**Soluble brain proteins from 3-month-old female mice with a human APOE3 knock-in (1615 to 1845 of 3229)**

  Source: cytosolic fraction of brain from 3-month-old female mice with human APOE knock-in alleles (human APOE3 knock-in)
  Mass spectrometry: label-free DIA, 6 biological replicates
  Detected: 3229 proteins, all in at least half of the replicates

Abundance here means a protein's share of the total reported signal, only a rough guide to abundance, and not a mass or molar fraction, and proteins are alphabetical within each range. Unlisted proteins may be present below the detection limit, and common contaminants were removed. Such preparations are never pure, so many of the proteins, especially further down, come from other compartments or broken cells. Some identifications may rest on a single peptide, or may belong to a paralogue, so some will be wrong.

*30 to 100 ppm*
Lysophosphatidylserine lipase ABHD12 (Abhd12); Monoacylglycerol lipase ABHD6 (Abhd6); Gamma-adducin (Add3); Putative adenosylhomocysteinase 3 (Ahcyl2); AH receptor-interacting protein (Aip); Adenylate kinase 2, mitochondrial (Ak2); A-kinase anchor protein 12 (Akap12); RAC-alpha serine/threonine-protein kinase (Akt1); THO complex subunit 4 (Alyref); AP-3 complex subunit sigma-2 (Ap3s2); DNA repair nuclease/redox regulator APEX1 (Apex1); Methylthioribulose-1-phosphate dehydratase (Apip); Adipocyte plasma membrane-associated protein (Apmap); Rho GTPase-activating protein 44 (Arhgap44); Rho guanine nucleotide exchange factor 7 (Arhgef7); E3 ubiquitin-protein ligase ARIH1 (Arih1); Armadillo repeat-containing protein 6 (Armc6); Arylsulfatase A (Arsa); ATP synthase F(1) complex subunit gamma, mitochondrial (Atp5f1c); V-type proton ATPase subunit G 1 (Atp6v1g1); V-type proton ATPase subunit G 2 (Atp6v1g2); BAR/IMD domain-containing adapter protein 2 (Baiap2).
BRO1 domain-containing protein BROX (Brox); Serine/threonine-protein kinase BRSK2 (Brsk2); Complement C1q subcomponent subunit C (C1qc); Voltage-dependent calcium channel subunit alpha-2/delta-1 (Cacna2d1); Multifunctional protein CAD (Cad); Histone-arginine methyltransferase CARM1 (Carm1); Caskin-1 (Caskin1); Coiled-coil domain-containing protein 22 (Ccdc22); Coiled-coil domain-containing protein 6 (Ccdc6); Cyclin-dependent kinase 14 (Cdk14); Centrosomal protein of 170 kDa (Cep170); CDGSH iron-sulfur domain-containing protein 1 (Cisd1); CAP-Gly domain-containing linker protein 2 (Clip2); Calsyntenin-1 (Clstn1); Citramalyl-CoA lyase, mitochondrial (Clybl); Carboxymethylenebutenolidase homolog (Cmbl); Calponin-3 (Cnn3); Coatomer subunit epsilon (Cope); Ubiquinone biosynthesis protein COQ9, mitochondrial (Coq9); Quinone oxidoreductase-like protein 1 (Cryzl1); Cysteine sulfinic acid decarboxylase (Csad); Catenin beta-1 (Ctnnb1).
Cortactin-binding protein 2 (Cttnbp2); Cullin-4B (Cul4b); Cytochrome c1, heme protein, mitochondrial (Cyc1); Inactive dipeptidyl peptidase 10 (Dpp10); Dystonin (Dst); Delta(3,5)-Delta(2,4)-dienoyl-CoA isomerase, mitochondrial (Ech1); Protein EFR3 homolog B (Efr3b); EH domain-containing protein 1 (Ehd1); Translation initiation factor eIF2B subunit beta (Eif2b2); Eukaryotic translation initiation factor 2 subunit 3, X-linked (Eif2s3x); Eukaryotic translation initiation factor 4 gamma 3 (Eif4g3); Endoplasmic reticulum resident protein 44 (Erp44); RNA-binding protein EWS (Ewsr1); Protein FAM114A2 (Fam114a2); Constitutive coactivator of PPAR-gamma-like protein 1 (FAM120A); Soluble lamin-associated protein of 75 kDa (Fam169a); Protein FAM241B (Fam241b); Phenylalanine--tRNA ligase alpha subunit (Farsa); F-box only protein 7 (Fbxo7); Ferrochelatase, mitochondrial (Fech); FAD synthase (Flad1); FXYD domain-containing ion transport regulator 6 (Fxyd6).
Golgi to ER traffic protein 4 homolog (Get4); Glutathione hydrolase 7 (Ggt7); PDZ domain-containing protein GIPC1 (Gipc1); Gap junction alpha-1 protein (Gja1); GDP-mannose 4,6 dehydratase (Gmds); Mannose-1-phosphate guanylyltransferase regulatory subunit alpha (Gmppa); Guanine nucleotide-binding protein G(I)/G(S)/G(O) subunit gamma-3 (Gng3); Alanine aminotransferase 1 (Gpt); Metabotropic glutamate receptor 3 (Grm3); Guanylate kinase (Guk1); Histone H2A.Z (H2az1); Haloacid dehalogenase-like hydrolase domain-containing protein 3 (Hdhd3); Probable E3 ubiquitin-protein ligase HERC4 (Herc4); Beta-hexosaminidase subunit beta (Hexb); High mobility group protein B3 (Hmgb3); Hydroxymethylglutaryl-CoA synthase, cytoplasmic (Hmgcs1); Heterochromatin protein 1-binding protein 3 (Hp1bp3); Hemopexin (Hpx); Interleukin enhancer-binding factor 3 (Ilf3); Phosphatidylinositide phosphatase SAC2 (Inpp5f); Interactor protein for cytohesin exchange factors 1 (Ipcef1); Importin-11 (Ipo11).
Kinesin-like protein KIF3B (Kif3b); Importin subunit alpha-5 (Kpna1); La-related protein 1 (Larp1); Leucine-rich glioma-inactivated protein 1 (Lgi1); Phospholysine phosphohistidine inorganic pyrophosphate phosphatase (Lhpp); Endoplasmic reticulum junction formation protein lunapark (Lnpk); Prolow-density lipoprotein receptor-related protein 1 (Lrp1); Leucine-rich PPR motif-containing protein, mitochondrial (Lrpprc); Leucine-rich repeat-containing protein 59 (Lrrc59); ADP-ribose glycohydrolase MACROD1 (Macrod1); ADP-ribose glycohydrolase MACROD2 (Macrod2); Dual specificity mitogen-activated protein kinase kinase 6 (Map2k6); MAP6 domain-containing protein 1 (Map6d1); MAP7 domain-containing protein 2 (Map7d2); Methylcrotonoyl-CoA carboxylase subunit alpha, mitochondrial (Mccc1); Monoglyceride lipase (Mgll); Glutathione S-transferase 3, mitochondrial (Mgst3); Migration and invasion enhancer 1 (Mien1); Ubiquitin carboxyl-terminal hydrolase MINDY-2 (Mindy2); Myeloid leukemia factor 2 (Mlf2); MOB-like protein phocein (Mob4); Protein MON2 homolog (Mon2).
RNA-binding protein Musashi homolog 2 (Msi2); Monofunctional C1-tetrahydrofolate synthase, mitochondrial (Mthfd1l); Phosphatidylinositol-3-phosphate phosphatase MTMR1 (Mtmr1); Serine/threonine-protein kinase mTOR (Mtor); Protein MTSS 2 (Mtss2); Myeloid-derived growth factor (Mydgf); Protein NDRG1 (Ndrg1); N-terminal EF-hand calcium-binding protein 1 (Necab1); Neurofibromin (Nf1); Ephexin-1 (Ngef); Non-POU domain-containing octamer-binding protein (Nono); Nitric oxide synthase 1 (Nos1); Nuclear protein localization protein 4 homolog (Nploc4); Neuronal pentraxin receptor (Nptxr); Ribosyldihydronicotinamide dehydrogenase [quinone] (Nqo2); Cytosolic purine 5'-nucleotidase (Nt5c2); Cytosolic 5'-nucleotidase 3A (Nt5c3a); 7-methylguanosine phosphate-specific 5'-nucleotidase (Nt5c3b); NudC domain-containing protein 3 (Nudcd3); Oxysterol-binding protein 1 (Osbp); Osteoclast-stimulating factor 1 (Ostf1); 4'-phosphopantetheine phosphatase (Pank4).
Peroxisomal N(1)-acetyl-spermine/spermidine oxidase (Paox); Bifunctional 3'-phosphoadenosine 5'-phosphosulfate synthase 1 (Papss1); Pterin-4-alpha-carbinolamine dehydratase (Pcbd1); Poly(rC)-binding protein 3 (Pcbp3); Phosphoenolpyruvate carboxykinase [GTP], mitochondrial (Pck2); Prenylcysteine oxidase 1 (Pcyox1); Programmed cell death protein 10 (Pdcd10); 3-phosphoinositide-dependent protein kinase 1 (Pdpk1); Pyridoxal-dependent decarboxylase domain-containing protein 1 (Pdxdc1); PEX5-related protein (Pex5l); Phosphoethanolamine/phosphocholine phosphatase (Phospho1); Phosphoinositide 3-kinase regulatory subunit 4 (Pik3r4); Phosphatidylinositol transfer protein beta isoform (Pitpnb); 1-phosphatidylinositol 4,5-bisphosphate phosphodiesterase delta-1 (Plcd1); Plectin (Plec); Inositol hexakisphosphate and diphosphoinositol-pentakisphosphate kinase 1 (Ppip5k1); Protein phosphatase 1G (Ppm1g); PRA1 family protein 2 (Praf2); cAMP-dependent protein kinase type I-beta regulatory subunit (Prkar1b); Protein kinase C delta type (Prkcd); Proteasome activator complex subunit 3 (Psme3); Paraspeckle component 1 (Pspc1).
Ras-related protein Rab-21 (Rab21); Rab3 GTPase-activating protein catalytic subunit (Rab3gap1); Ras-related protein Rab-4A (Rab4a); Ras-related protein Rab-5B (Rab5b); Rab GTPase-activating protein 1 (Rabgap1); Ras-related C3 botulinum toxin substrate 3 (Rac3); Ran-binding protein 9 (Ranbp9); RNA-binding protein 14 (Rbm14); Calcipressin-1 (Rcan1); Reticulocalbin-2 (Rcn2); Regulator of G-protein signaling 7 (Rgs7); Regulating synaptic membrane exocytosis protein 3 (Rims3); Large ribosomal subunit protein eL33 (Rpl35a); Large ribosomal subunit protein eL38 (Rpl38); Dolichyl-diphosphooligosaccharide--protein glycosyltransferase subunit 2 (Rpn2); Small ribosomal subunit protein uS17 (Rps11); Small ribosomal subunit protein eS27-like (Rps27l); Ribosomal protein S6 kinase alpha-1 (Rps6ka1); Ribosomal protein S6 kinase alpha-2 (Rps6ka2); Regulatory-associated protein of mTOR (Rptor); RWD domain-containing protein 1 (Rwdd1); Sterol carrier protein 2 (Scp2).
SCY1-like protein 2 (Scyl2); Protein SEC13 homolog (Sec13); SEC23-interacting protein (Sec23ip); Protein transport protein Sec24A (Sec24a); Alpha-1-antitrypsin 1-2 (Serpina1b); Serine protease inhibitor A3K (Serpina3k); Sideroflexin-3 (Sfxn3); Small G protein signaling modulator 1 (Sgsm1); Endophilin-A3 (Sh3gl3); Mitochondrial 2-oxoglutarate/malate carrier protein (Slc25a11); Long-chain fatty acid transport protein 4 (Slc27a4); Solute carrier family 2, facilitated glucose transporter member 1 (Slc2a1); Vesicular inhibitory amino acid transporter (Slc32a1); Band 3 anion transport protein (Slc4a1); Staphylococcal nuclease domain-containing protein 1 (Snd1); Sorting nexin-6 (Snx6); Spartin (Spart); Proto-oncogene tyrosine-protein kinase Src (Src); Serrate RNA effector molecule homolog (Srrt); START domain-containing protein 10 (Stard10); Serine/threonine-protein kinase 38-like (Stk38l); Synapse-associated protein 1 (Syap1).
Translational activator of cytochrome c oxidase 1 (Taco1); Transgelin (Tagln); TAR DNA-binding protein 43 (Tardbp); Threonine--tRNA ligase 2, cytoplasmic (Tars3); Tubulin-specific chaperone cofactor E-like protein (Tbcel); T-complex protein 11-like protein 1 (Tcp11l1); Talin-1 (Tln1); Transmembrane emp24 domain-containing protein 10 (Tmed10); Nucleoprotein TPR (Tpr); Tuberin (Tsc2); Tumor susceptibility gene 101 protein (Tsg101); Pre-rRNA-processing protein TSR2 homolog (Tsr2); Transthyretin (Ttr); Thioredoxin domain-containing protein 12 (Txndc12); UDP-N-acetylhexosamine pyrophosphorylase-like protein 1 (Uap1l1); Ubiquitin-associated protein 2-like (Ubap2l); Ubiquitin-conjugating enzyme E2 H (Ube2h); Ubiquitin-protein ligase E3A (Ube3a); Ubiquitin-protein ligase E3C (Ube3c); Ubiquitin conjugation factor E4 A (Ube4a); Ubiquitin carboxyl-terminal hydrolase isozyme L5 (Uchl5); Uracil phosphoribosyltransferase homolog (Uprt).
Cytochrome b-c1 complex subunit 1, mitochondrial (Uqcrc1); Protein VAC14 homolog (Vac14); Prefoldin subunit 3 (Vbp1); Deubiquitinating protein VCPIP1 (Vcpip1); Syndetin (Vps50); Actin nucleation-promoting factor WASL (Wasl); WD repeat-containing protein 11 (Wdr11); WD repeat-containing protein 48 (Wdr48); WD repeat domain phosphoinositide-interacting protein 2 (Wipi2); Y-box-binding protein 1 (Ybx1); YTH domain-containing family protein 3 (Ythdf3).